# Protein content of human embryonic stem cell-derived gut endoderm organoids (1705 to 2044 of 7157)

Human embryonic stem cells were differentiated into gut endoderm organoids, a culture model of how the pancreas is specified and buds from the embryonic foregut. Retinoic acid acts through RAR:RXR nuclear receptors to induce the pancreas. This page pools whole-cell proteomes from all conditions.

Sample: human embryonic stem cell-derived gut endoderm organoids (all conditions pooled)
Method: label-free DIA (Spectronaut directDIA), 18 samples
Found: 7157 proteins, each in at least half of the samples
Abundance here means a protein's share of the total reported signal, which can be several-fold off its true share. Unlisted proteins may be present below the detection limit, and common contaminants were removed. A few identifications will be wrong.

TOMM70, Mitochondrial import receptor subunit TOM70 [O94826] | 60 ppm
RAB18, Ras-related protein Rab-18 [Q9NP72] | 60 ppm
LSR, Lipolysis-stimulated lipoprotein receptor [Q86X29] | 60 ppm
DPF2, Zinc finger protein ubi-d4 [Q92785] | 60 ppm
GOLGB1, Golgin subfamily B member 1 [Q14789] | 60 ppm
H2BC26, Histone H2B type 3-B [Q8N257] | 60 ppm
YES1, Tyrosine-protein kinase Yes [P07947] | 60 ppm
NDUFS8, NADH dehydrogenase [ubiquinone] iron-sulfur protein 8, mitochondrial [O00217] | 60 ppm
AAAS, Aladin [Q9NRG9] | 60 ppm
WDR33, pre-mRNA 3' end processing protein WDR33 [Q9C0J8] | 60 ppm
ECE1, Endothelin-converting enzyme 1 [P42892] | 60 ppm
ARHGAP28, Rho GTPase-activating protein 28 [Q9P2N2] | 60 ppm
USP11, Ubiquitin carboxyl-terminal hydrolase 11 [P51784] | 60 ppm
HNRNPH2, Heterogeneous nuclear ribonucleoprotein H2 [P55795] | 60 ppm
BDH2, Dehydrogenase/reductase SDR family member 6 [Q9BUT1] | 60 ppm
DIS3, Exosome complex exonuclease RRP44 [Q9Y2L1] | 60 ppm
SCAMP1, Secretory carrier-associated membrane protein 1 [O15126] | 59 ppm
BRD4, Bromodomain-containing protein 4 [O60885] | 59 ppm
TRIM71, E3 ubiquitin-protein ligase TRIM71 [Q2Q1W2] | 59 ppm
SPPL2A, Signal peptide peptidase-like 2A [Q8TCT8] | 59 ppm
PIP4K2A, Phosphatidylinositol 5-phosphate 4-kinase type-2 alpha [P48426] | 59 ppm
ZFR, Zinc finger RNA-binding protein [Q96KR1] | 59 ppm
PPP2R2A, Serine/threonine-protein phosphatase 2A 55 kDa regulatory subunit B alpha isoform [P63151] | 59 ppm
ADSS2, Adenylosuccinate synthetase isozyme 2 [P30520] | 59 ppm
NENF, Neudesin [Q9UMX5] | 59 ppm
MMUT, Methylmalonyl-CoA mutase, mitochondrial [P22033] | 59 ppm
CRABP1, Cellular retinoic acid-binding protein 1 [P29762] | 59 ppm
EXOC2, Exocyst complex component 2 [Q96KP1] | 59 ppm
RAB3B, Ras-related protein Rab-3B [P20337] | 59 ppm
COPS2, COP9 signalosome complex subunit 2 [P61201] | 59 ppm
ARHGEF7, Rho guanine nucleotide exchange factor 7 [Q14155] | 59 ppm
PLAA, Phospholipase A-2-activating protein [Q9Y263] | 59 ppm
PPP5C, Serine/threonine-protein phosphatase 5 [P53041] | 59 ppm
SYNJ2BP-COX16, SYNJ2BP-COX16 readthrough, Cytochrome c oxidase assembly protein COX16 homolog, mitochondrial [A0A087WYV9] | 59 ppm
RNASEH2C, Ribonuclease H2 subunit C [Q8TDP1] | 59 ppm
STX8, Syntaxin-8 [Q9UNK0] | 59 ppm
MPG, DNA-3-methyladenine glycosylase [P29372] | 59 ppm
NUP88, Nuclear pore complex protein Nup88 [Q99567] | 59 ppm
AKAP13, A-kinase anchor protein 13 [Q12802] | 59 ppm
NUP133, Nuclear pore complex protein Nup133 [Q8WUM0] | 59 ppm
MYO5A, Unconventional myosin-Va [Q9Y4I1] | 59 ppm
RNH1, Ribonuclease inhibitor [P13489] | 58 ppm
KDM1A, Lysine-specific histone demethylase 1A [O60341] | 58 ppm
DHRS7, Dehydrogenase/reductase SDR family member 7 [Q9Y394] | 58 ppm
GATA2, Endothelial transcription factor GATA-2 [P23769] | 58 ppm, detected in 16 of 18
LSM14B, Protein LSM14 homolog B [Q9BX40] | 58 ppm
PAWR, PRKC apoptosis WT1 regulator protein [Q96IZ0] | 58 ppm
PRMT1, Isoform of Q99873, Methyltransf_25 domain-containing protein [E9PKG1] | 58 ppm
SF3B6, Splicing factor 3B subunit 6 [Q9Y3B4] | 58 ppm
FNBP4, Formin-binding protein 4 [Q8N3X1] | 58 ppm
AP1M2, AP-1 complex subunit mu-2 [Q9Y6Q5] | 58 ppm
FLII, Protein flightless-1 homolog [Q13045] | 58 ppm
NUP85, Nuclear pore complex protein Nup85 [Q9BW27] | 58 ppm
LLGL2, LLGL scribble cell polarity complex component 2 [Q6P1M3] | 58 ppm
AK1, Adenylate kinase isoenzyme 1 [P00568] | 58 ppm
YTHDF1, YTH domain-containing family protein 1 [Q9BYJ9] | 58 ppm
ABHD12, Lysophosphatidylserine lipase ABHD12 [Q8N2K0] | 57 ppm
MEAF6, Chromatin modification-related protein MEAF6 [Q9HAF1] | 57 ppm
MRPL47, Large ribosomal subunit protein uL29m [Q9HD33] | 57 ppm
NAA10, N-alpha-acetyltransferase 10 [P41227] | 57 ppm
RBM10, RNA-binding protein 10 [P98175] | 57 ppm
NAGLU, Alpha-N-acetylglucosaminidase [P54802] | 57 ppm
PARN, Poly(A)-specific ribonuclease PARN [O95453] | 57 ppm
ZPR1, Zinc finger protein ZPR1 [O75312] | 57 ppm
TRIR, Telomerase RNA component interacting RNase [Q9BQ61] | 57 ppm
FNTA, Protein farnesyltransferase/geranylgeranyltransferase type-1 subunit alpha [P49354] | 57 ppm
USP9X, Ubiquitin carboxyl-terminal hydrolase 9X [Q93008] | 57 ppm
LIG1, DNA ligase 1 [P18858] | 57 ppm
NIT1, Deaminated glutathione amidase [Q86X76] | 57 ppm
PPIE, Peptidyl-prolyl cis-trans isomerase E [Q9UNP9] | 57 ppm
ESRP1, Epithelial splicing regulatory protein 1 [Q6NXG1] | 57 ppm
KGD4, Alpha-ketoglutarate dehydrogenase component 4 [P82909] | 57 ppm
GYG1, Glycogenin-1 [P46976] | 57 ppm
CMTR1, Cap-specific mRNA (nucleoside-2'-O-)-methyltransferase 1 [Q8N1G2] | 57 ppm
ARL6IP4, ADP-ribosylation factor-like protein 6-interacting protein 4 [Q66PJ3] | 57 ppm
SPARC, SPARC [P09486] | 57 ppm
AARSD1, Alanyl-tRNA editing protein Aarsd1 [Q9BTE6] | 57 ppm
HBS1L, HBS1-like protein [Q9Y450] | 57 ppm
UNC45A, Protein unc-45 homolog A [Q9H3U1] | 57 ppm
REEP5, Receptor expression-enhancing protein 5 [Q00765] | 57 ppm
CHEK1, Serine/threonine-protein kinase Chk1 [O14757] | 57 ppm
PDCD4, Programmed cell death protein 4 [Q53EL6] | 57 ppm
ERF, ETS domain-containing transcription factor ERF [P50548] | 56 ppm
GPX8, Probable glutathione peroxidase 8 [Q8TED1] | 56 ppm
ACOX3, Peroxisomal acyl-coenzyme A oxidase 3 [O15254] | 56 ppm
SELENBP1, Methanethiol oxidase [Q13228] | 56 ppm
KHDRBS3, KH domain-containing, RNA-binding, signal transduction-associated protein 3 [O75525] | 56 ppm
MACF1, Isoform of Q9UPN3, Microtubule-actin cross-linking factor 1, isoforms 1/2/3/5 [H3BPE1] | 56 ppm
NFU1, NFU1 iron-sulfur cluster scaffold homolog, mitochondrial [Q9UMS0] | 56 ppm
DNAJC13, DnaJ homolog subfamily C member 13 [O75165] | 56 ppm
SEPHS1, Selenide, water dikinase 1 [P49903] | 56 ppm
SMYD5, Protein-lysine N-trimethyltransferase SMYD5 [Q6GMV2] | 56 ppm
CWF19L1, CWF19-like protein 1 [Q69YN2] | 56 ppm
NT5C2, Cytosolic purine 5'-nucleotidase [P49902] | 56 ppm
METTL16, RNA N(6)-adenosine-methyltransferase METTL16 [Q86W50] | 56 ppm
CHMP2A, Charged multivesicular body protein 2a [O43633] | 56 ppm
TIMM8B, Mitochondrial import inner membrane translocase subunit Tim8 B [Q9Y5J9] | 56 ppm
POFUT2, GDP-fucose protein O-fucosyltransferase 2 [Q9Y2G5] | 56 ppm
PTCD3, Small ribosomal subunit protein mS39 [Q96EY7] | 56 ppm
DCTD, Deoxycytidylate deaminase [P32321] | 56 ppm
LSM6, U6 snRNA-associated Sm-like protein LSm6 [P62312] | 55 ppm
DNAJC11, DnaJ homolog subfamily C member 11 [Q9NVH1] | 55 ppm
RNPS1, RNA-binding protein with serine-rich domain 1 [Q15287] | 55 ppm
POLR1G, DNA-directed RNA polymerase I subunit RPA34 [O15446] | 55 ppm
CWC15, Spliceosome-associated protein CWC15 homolog [Q9P013] | 55 ppm
CDK6, Cyclin-dependent kinase 6 [Q00534] | 55 ppm
ATP5MG, ATP synthase F(0) complex subunit g, mitochondrial [O75964] | 55 ppm
NID1, Nidogen-1 [P14543] | 55 ppm
NIFK, MKI67 FHA domain-interacting nucleolar phosphoprotein [Q9BYG3] | 55 ppm
UCK2, Uridine-cytidine kinase 2 [Q9BZX2] | 55 ppm
NECAP2, Adaptin ear-binding coat-associated protein 2 [Q9NVZ3] | 55 ppm
NANS, N-acetylneuraminate-9-phosphate synthase [Q9NR45] | 55 ppm
SEPTIN10, Septin-10 [Q9P0V9] | 55 ppm
GSKIP, GSK3B-interacting protein [Q9P0R6] | 55 ppm
POLD1, DNA polymerase delta catalytic subunit [P28340] | 55 ppm
RABIF, Guanine nucleotide exchange factor MSS4 [P47224] | 55 ppm
UCHL5, Ubiquitin carboxyl-terminal hydrolase isozyme L5 [Q9Y5K5] | 55 ppm
COPZ1, Coatomer subunit zeta-1 [P61923] | 55 ppm
CARM1, Histone-arginine methyltransferase CARM1 [Q86X55] | 54 ppm
STRBP, Spermatid perinuclear RNA-binding protein [Q96SI9] | 54 ppm
RAB8A, Ras-related protein Rab-8A [P61006] | 54 ppm
AKR1A1, Aldo-keto reductase family 1 member A1 [P14550] | 54 ppm
SAMD1, Sterile alpha motif domain-containing protein 1 [Q6SPF0] | 54 ppm
HIP1, Huntingtin-interacting protein 1 [O00291] | 54 ppm
DFFA, DNA fragmentation factor subunit alpha [O00273] | 54 ppm
RFC5, Replication factor C subunit 5 [P40937] | 54 ppm
TRIP13, Pachytene checkpoint protein 2 homolog [Q15645] | 54 ppm
MYO1C, Unconventional myosin-Ic [O00159] | 54 ppm
TOMM40, Mitochondrial import receptor subunit TOM40 homolog [O96008] | 54 ppm
SUGP2, SURP and G-patch domain-containing protein 2 [Q8IX01] | 54 ppm
RPP25L, Ribonuclease P protein subunit p25-like protein [Q8N5L8] | 54 ppm
PMPCA, Mitochondrial-processing peptidase subunit alpha [Q10713] | 54 ppm
NCOA5, Nuclear receptor coactivator 5 [Q9HCD5] | 54 ppm
LONP1, Lon protease homolog, mitochondrial [P36776] | 54 ppm
DDX27, Probable ATP-dependent RNA helicase DDX27 [Q96GQ7] | 54 ppm
FLNC, Filamin-C [Q14315] | 54 ppm
ORC2, Origin recognition complex subunit 2 [Q13416] | 54 ppm
NXF1, Nuclear RNA export factor 1 [Q9UBU9] | 54 ppm
SEPTIN8, Septin-8 [Q92599] | 54 ppm
MMP14, Matrix metalloproteinase-14 [P50281] | 54 ppm
PSME3IP1, PSME3-interacting protein [Q9GZU8] | 54 ppm
SRP68, Signal recognition particle subunit SRP68 [Q9UHB9] | 54 ppm
FAM184A, Protein FAM184A [Q8NB25] | 54 ppm
POLDIP2, Polymerase delta-interacting protein 2 [Q9Y2S7] | 53 ppm
NUP54, Nucleoporin p54 [Q7Z3B4] | 53 ppm
LYAR, Cell growth-regulating nucleolar protein [Q9NX58] | 53 ppm
STAT1, Signal transducer and activator of transcription 1-alpha/beta [P42224] | 53 ppm
ASAH1, Isoform of Q13510, Acid ceramidase [A0A1B0GW68] | 53 ppm
CLPTM1L, Lipid scramblase CLPTM1L [Q96KA5] | 53 ppm
TM9SF4, Transmembrane 9 superfamily member 4 [Q92544] | 53 ppm
AGK, Acylglycerol kinase, mitochondrial [Q53H12] | 53 ppm
GALM, Galactose mutarotase [Q96C23] | 53 ppm
AP2A1, AP-2 complex subunit alpha-1 [O95782] | 53 ppm
TMA16, Translation machinery-associated protein 16 [Q96EY4] | 53 ppm
SMAD5, Mothers against decapentaplegic homolog 5 [Q99717] | 53 ppm
SPC24, Isoform of Q8NBT2, Kinetochore protein Spc24 [K7EJH0] | 53 ppm
INF2, Inverted formin-2 [Q27J81] | 53 ppm
PDHB, Pyruvate dehydrogenase E1 component subunit beta, mitochondrial [P11177] | 53 ppm
ANAPC1, Anaphase-promoting complex subunit 1 [Q9H1A4] | 53 ppm
HPF1, Histone PARylation factor 1 [Q9NWY4] | 53 ppm
PCF11, Pre-mRNA cleavage complex 2 protein Pcf11 [O94913] | 53 ppm
PPP2R5E, Serine/threonine-protein phosphatase 2A 56 kDa regulatory subunit epsilon isoform [Q16537] | 53 ppm
NIPBL, Nipped-B-like protein [Q6KC79] | 53 ppm
NOL10, Nucleolar protein 10 [Q9BSC4] | 52 ppm
TRIM33, E3 ubiquitin-protein ligase TRIM33 [Q9UPN9] | 52 ppm
RBM17, Splicing factor 45 [Q96I25] | 52 ppm
SMPD4, Sphingomyelin phosphodiesterase 4 [Q9NXE4] | 52 ppm
DNAAF5, Dynein axonemal assembly factor 5 [Q86Y56] | 52 ppm
EDC3, Enhancer of mRNA-decapping protein 3 [Q96F86] | 52 ppm
MAD2L1, Mitotic spindle assembly checkpoint protein MAD2A [Q13257] | 52 ppm
CTPS2, CTP synthase 2 [Q9NRF8] | 52 ppm
UBA6, Ubiquitin-like modifier-activating enzyme 6 [A0AVT1] | 52 ppm
GPD2, Glycerol-3-phosphate dehydrogenase, mitochondrial [P43304] | 52 ppm
TXLNA, Alpha-taxilin [P40222] | 52 ppm
C9orf78, Splicing factor C9orf78 [Q9NZ63] | 52 ppm
ACACA, Acetyl-CoA carboxylase 1 [Q13085] | 52 ppm
TRMT10C, tRNA methyltransferase 10 homolog C [Q7L0Y3] | 52 ppm
SLC1A5, Neutral amino acid transporter B(0) [Q15758] | 52 ppm
ISG15, Ubiquitin-like protein ISG15 [P05161] | 52 ppm
TELO2, Telomere length regulation protein TEL2 homolog [Q9Y4R8] | 52 ppm
UBR4, E3 ubiquitin-protein ligase UBR4 [Q5T4S7] | 52 ppm
SHTN1, Shootin-1 [A0MZ66] | 52 ppm
HLA-B, HLA class I histocompatibility antigen, B alpha chain [P01889] | 52 ppm
RALA, Ras-related protein Ral-A [P11233] | 52 ppm
TOMM5, Mitochondrial import receptor subunit TOM5 homolog [Q8N4H5] | 52 ppm
SCD, Stearoyl-CoA desaturase [O00767] | 52 ppm
TSC22D1, TSC22 domain family protein 1 [Q15714] | 52 ppm
ECI1, Enoyl-CoA delta isomerase 1, mitochondrial [P42126] | 51 ppm
NCKAP1, Nck-associated protein 1 [Q9Y2A7] | 51 ppm
MEX3A, RNA-binding protein MEX3A [A1L020] | 51 ppm
TMEM109, Voltage-gated monoatomic cation channel TMEM109 [Q9BVC6] | 51 ppm
PMVK, Phosphomevalonate kinase [Q15126] | 51 ppm
AAR2, Protein AAR2 homolog [Q9Y312] | 51 ppm
ENO2, Gamma-enolase [P09104] | 51 ppm
RAB3GAP1, Rab3 GTPase-activating protein catalytic subunit [Q15042] | 51 ppm
HTT, Huntingtin [P42858] | 51 ppm
NUP153, Nuclear pore complex protein Nup153 [P49790] | 51 ppm
PGM3, Phosphoacetylglucosamine mutase [O95394] | 51 ppm
RPL7L1, Ribosomal protein uL30-like [Q6DKI1] | 51 ppm
NUDCD2, NudC domain-containing protein 2 [Q8WVJ2] | 51 ppm
OSBP, Oxysterol-binding protein 1 [P22059] | 51 ppm
SYMPK, Symplekin [Q92797] | 51 ppm
NELFB, Negative elongation factor B [Q8WX92] | 51 ppm
FRAS1, Extracellular matrix organizing protein FRAS1 [Q86XX4] | 51 ppm
TSFM, Elongation factor Ts, mitochondrial [P43897] | 51 ppm
KIF4A, Chromosome-associated kinesin KIF4A [O95239] | 51 ppm
ASH2L, Set1/Ash2 histone methyltransferase complex subunit ASH2 [Q9UBL3] | 51 ppm
UBE2A, Ubiquitin-conjugating enzyme E2 A [P49459] | 51 ppm
BACC1, BPTF-associated chromatin complex component 1 [Q8IXM2] | 51 ppm
COMMD1, COMM domain-containing protein 1 [Q8N668] | 51 ppm
KDM3B, Lysine-specific demethylase 3B [Q7LBC6] | 51 ppm
BMS1, Ribosome biogenesis protein BMS1 homolog [Q14692] | 51 ppm
GNG2, Guanine nucleotide-binding protein G(I)/G(S)/G(O) subunit gamma-2 [P59768] | 51 ppm
ERGIC1, Endoplasmic reticulum-Golgi intermediate compartment protein 1 [Q969X5] | 51 ppm
UFL1, E3 UFM1-protein ligase 1 [O94874] | 51 ppm
LDAH, Lipid droplet-associated hydrolase [Q9H6V9] | 51 ppm
ADNP, Activity-dependent neuroprotector homeobox protein [Q9H2P0] | 50 ppm
PPP1R7, Protein phosphatase 1 regulatory subunit 7 [Q15435] | 50 ppm
CSNK2A1, Casein kinase II subunit alpha [P68400] | 50 ppm
MAVS, Mitochondrial antiviral-signaling protein [Q7Z434] | 50 ppm
PDCD6, Programmed cell death protein 6 [O75340] | 50 ppm
SOD2, Superoxide dismutase [Mn], mitochondrial [P04179] | 50 ppm
ABCF3, ATP-binding cassette sub-family F member 3 [Q9NUQ8] | 50 ppm
ARHGEF1, Rho guanine nucleotide exchange factor 1 [Q92888] | 50 ppm
ARFGAP2, ADP-ribosylation factor GTPase-activating protein 2 [Q8N6H7] | 50 ppm
ENSA, Alpha-endosulfine [O43768] | 50 ppm
CA2, Carbonic anhydrase 2 [P00918] | 50 ppm
TNC, Tenascin [P24821] | 50 ppm
CSNK1D, Casein kinase I isoform delta [P48730] | 50 ppm
PAAF1, Proteasomal ATPase-associated factor 1 [Q9BRP4] | 50 ppm
DPM1, Dolichol-phosphate mannosyltransferase subunit 1 [O60762] | 50 ppm
GALK1, Galactokinase [P51570] | 50 ppm
MTX1, Metaxin-1 [Q13505] | 50 ppm
PGAM5, Serine/threonine-protein phosphatase PGAM5, mitochondrial [Q96HS1] | 50 ppm
HAX1, HCLS1-associated protein X-1 [O00165] | 50 ppm
CYRIB, CYFIP-related Rac1 interactor B [Q9NUQ9] | 50 ppm
AFG3L2, Mitochondrial inner membrane m-AAA protease component AFG3L2 [Q9Y4W6] | 49 ppm
MRC2, C-type mannose receptor 2 [Q9UBG0] | 49 ppm
SMARCD2, SWI/SNF-related matrix-associated actin-dependent regulator of chromatin subfamily D member 2 [Q92925] | 49 ppm
SCRIB, Protein scribble homolog [Q14160] | 49 ppm
FDXR, NADPH:adrenodoxin oxidoreductase, mitochondrial [P22570] | 49 ppm
CEP170, Centrosomal protein of 170 kDa [Q5SW79] | 49 ppm
APPL1, DCC-interacting protein 13-alpha [Q9UKG1] | 49 ppm
ARG2, Arginase-2, mitochondrial [P78540] | 49 ppm
TSNAX, Translin-associated protein X [Q99598] | 49 ppm
TMX1, Thioredoxin-related transmembrane protein 1 [Q9H3N1] | 49 ppm
TAF9, Transcription initiation factor TFIID subunit 9 [Q16594] | 49 ppm
POGLUT1, Protein O-glucosyltransferase 1 [Q8NBL1] | 49 ppm
SFSWAP, Splicing factor, suppressor of white-apricot homolog [Q12872] | 49 ppm
UPF2, Regulator of nonsense transcripts 2 [Q9HAU5] | 49 ppm
FDFT1, Squalene synthase [P37268] | 49 ppm
CKAP5, Cytoskeleton-associated protein 5 [Q14008] | 49 ppm
OGFOD1, Prolyl 3-hydroxylase OGFOD1 [Q8N543] | 49 ppm
ITSN1, Intersectin-1 [Q15811] | 49 ppm
RRS1, Ribosome biogenesis regulatory protein homolog [Q15050] | 49 ppm
SOX17, Transcription factor SOX-17 [Q9H6I2] | 49 ppm
LGALS3, Galectin-3 [P17931] | 49 ppm
PPFIBP1, Liprin-beta-1 [Q86W92] | 49 ppm
PAIP1, Polyadenylate-binding protein-interacting protein 1 [Q9H074] | 49 ppm
CPNE3, Copine-3 [O75131] | 49 ppm
PPAT, Amidophosphoribosyltransferase [Q06203] | 49 ppm
POP4, Ribonuclease P protein subunit p29 [O95707] | 49 ppm
DCAF16, DDB1- and CUL4-associated factor 16 [Q9NXF7] | 49 ppm
ARSB, Arylsulfatase B [P15848] | 49 ppm
APIP, Methylthioribulose-1-phosphate dehydratase [Q96GX9] | 49 ppm
TRIM25, E3 ubiquitin/ISG15 ligase TRIM25 [Q14258] | 49 ppm
MICAL1, [F-actin]-monooxygenase MICAL1 [Q8TDZ2] | 48 ppm
AATF, Protein AATF [Q9NY61] | 48 ppm
CDC73, Parafibromin [Q6P1J9] | 48 ppm
PIGK, GPI-anchor transamidase [Q92643] | 48 ppm
WDR36, WD repeat-containing protein 36 [Q8NI36] | 48 ppm
CDK5RAP1, Mitochondrial tRNA methylthiotransferase CDK5RAP1 [Q96SZ6] | 48 ppm
RFC2, Replication factor C subunit 2 [P35250] | 48 ppm
MRPL13, Large ribosomal subunit protein uL13m [Q9BYD1] | 48 ppm
CISD2, CDGSH iron-sulfur domain-containing protein 2 [Q8N5K1] | 48 ppm
ACSL3, Fatty acid CoA ligase Acsl3 [O95573] | 48 ppm
PLTP, Phospholipid transfer protein [P55058] | 48 ppm
NAPRT, Nicotinate phosphoribosyltransferase [Q6XQN6] | 48 ppm
CA14, Carbonic anhydrase 14 [Q9ULX7] | 48 ppm
INTS1, Integrator complex subunit 1 [Q8N201] | 48 ppm
MRPL37, Large ribosomal subunit protein mL37 [Q9BZE1] | 48 ppm
TUSC3, Dolichyl-diphosphooligosaccharide--protein glycosyltransferase subunit TUSC3 [Q13454] | 48 ppm
TMX3, Protein disulfide-isomerase TMX3 [Q96JJ7] | 48 ppm
SCCPDH, Saccharopine dehydrogenase-like oxidoreductase [Q8NBX0] | 48 ppm
EHD1, EH domain-containing protein 1 [Q9H4M9] | 48 ppm
RAB43, Ras-related protein Rab-43 [Q86YS6] | 48 ppm
REEP6, Receptor expression-enhancing protein 6 [Q96HR9] | 48 ppm
EXOC7, Exocyst complex component 7 [Q9UPT5] | 48 ppm
CTDSPL2, CTD small phosphatase-like protein 2 [Q05D32] | 48 ppm
LRWD1, Leucine-rich repeat and WD repeat-containing protein 1 [Q9UFC0] | 48 ppm
GABPA, GA-binding protein alpha chain [Q06546] | 48 ppm
SAP30BP, SAP30-binding protein [Q9UHR5] | 48 ppm
EIF2AK2, Interferon-induced, double-stranded RNA-activated protein kinase [P19525] | 48 ppm
LDB1, LIM domain-binding protein 1 [Q86U70] | 48 ppm
GM2A, Ganglioside GM2 activator [P17900] | 48 ppm
ARHGAP17, Rho GTPase-activating protein 17 [Q68EM7] | 48 ppm
STK38, Serine/threonine-protein kinase 38 [Q15208] | 48 ppm
TP53I11, Tumor protein p53-inducible protein 11 [O14683] | 48 ppm
RNGTT, mRNA-capping enzyme [O60942] | 47 ppm
FAM136A, Protein FAM136A [Q96C01] | 47 ppm
FAU, Ubiquitin-like FUBI-ribosomal protein eS30 fusion protein [P62861] | 47 ppm
PLOD1, Procollagen-lysine,2-oxoglutarate 5-dioxygenase 1 [Q02809] | 47 ppm
ACBD3, Golgi resident protein GCP60 [Q9H3P7] | 47 ppm
EGFL7, Epidermal growth factor-like protein 7 [Q9UHF1] | 47 ppm
TRIP10, Cdc42-interacting protein 4 [Q15642] | 47 ppm
MRPL4, Large ribosomal subunit protein uL4m [Q9BYD3] | 47 ppm
ARID1A, AT-rich interactive domain-containing protein 1A [O14497] | 47 ppm
ADPRS, ADP-ribosylhydrolase ARH3 [Q9NX46] | 47 ppm
PUM3, Pumilio homolog 3 [Q15397] | 47 ppm
SLC4A1AP, Kanadaptin [Q9BWU0] | 47 ppm
FLOT2, Flotillin-2 [Q14254] | 47 ppm
MAPKAPK2, MAP kinase-activated protein kinase 2 [P49137] | 47 ppm
TAF7, Transcription initiation factor TFIID subunit 7 [Q15545] | 47 ppm
CBX2, Chromobox protein homolog 2 [Q14781] | 47 ppm
CETN2, Centrin-2 [P41208] | 47 ppm
TRMT6, tRNA (adenine(58)-N(1))-methyltransferase non-catalytic subunit TRM6 [Q9UJA5] | 47 ppm
GALE, UDP-glucose 4-epimerase [Q14376] | 47 ppm
TXNRD1, Thioredoxin reductase 1, cytoplasmic [Q16881] | 47 ppm
KIF20B, Kinesin-like protein KIF20B [Q96Q89] | 47 ppm
GALNS, N-acetylgalactosamine-6-sulfatase [P34059] | 47 ppm
LSS, Lanosterol synthase [P48449] | 47 ppm
EIF4EBP2, Eukaryotic translation initiation factor 4E-binding protein 2 [Q13542] | 47 ppm
MMS19, MMS19 nucleotide excision repair protein homolog [Q96T76] | 47 ppm
DECR1, 2,4-dienoyl-CoA reductase [(3E)-enoyl-CoA-producing], mitochondrial [Q16698] | 47 ppm
MED27, Mediator of RNA polymerase II transcription subunit 27 [Q6P2C8] | 47 ppm
HIC2, Hypermethylated in cancer 2 protein [Q96JB3] | 46 ppm
WDR43, WD repeat-containing protein 43 [Q15061] | 46 ppm
RECQL, ATP-dependent DNA helicase Q1 [P46063] | 46 ppm
GTPBP1, GTP-binding protein 1 [O00178] | 46 ppm
ARFGAP1, ADP-ribosylation factor GTPase-activating protein 1 [Q8N6T3] | 46 ppm
UBE2G1, Ubiquitin-conjugating enzyme E2 G1 [P62253] | 46 ppm
MTHFD1L, Monofunctional C1-tetrahydrofolate synthase, mitochondrial [Q6UB35] | 46 ppm
SH3GLB2, Isoform of Q9NR46, Endophilin-B2 [B7ZC39] | 46 ppm
RPE, Ribulose-phosphate 3-epimerase [Q96AT9] | 46 ppm
DDX54, ATP-dependent RNA helicase DDX54 [Q8TDD1] | 46 ppm
AHCYL2, Adenosylhomocysteinase 3 [Q96HN2] | 46 ppm
PSMF1, Proteasome inhibitor PI31 subunit [Q92530] | 46 ppm
HMOX2, Heme oxygenase 2 [P30519] | 46 ppm
HECW2, E3 ubiquitin-protein ligase HECW2 [Q9P2P5] | 46 ppm
SLC25A22, Mitochondrial glutamate carrier 1 [Q9H936] | 46 ppm